**KIAA2013 KIAA2013, Sus scrofa**

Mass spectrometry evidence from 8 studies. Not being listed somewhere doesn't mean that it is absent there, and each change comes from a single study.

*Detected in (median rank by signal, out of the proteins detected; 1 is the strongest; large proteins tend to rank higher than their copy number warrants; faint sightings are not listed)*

anterior pituitary cells	rank 1300 of 6400 (1 study)
distal colon	rank 990 of 3200 (1 study)
pancreatic ductal organoids	rank 2500 of 8300 (1 study)
duodenum	rank 1700 of 3500 (1 study)
proximal colon	rank 1800 of 3500 (1 study)
pancreas	rank 2900 of 6500 (2 studies)
pituitary gland	rank 2900 of 6400 (1 study)
stomach pylorus	rank 2100 of 3000 (1 study)
lung	rank 4200 of 6100 (1 study)

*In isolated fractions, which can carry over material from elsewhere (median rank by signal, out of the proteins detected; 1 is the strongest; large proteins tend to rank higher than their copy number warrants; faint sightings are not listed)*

gastric parietal cells, stimulation-associated vesicles	rank 210 of 2400 (1 study)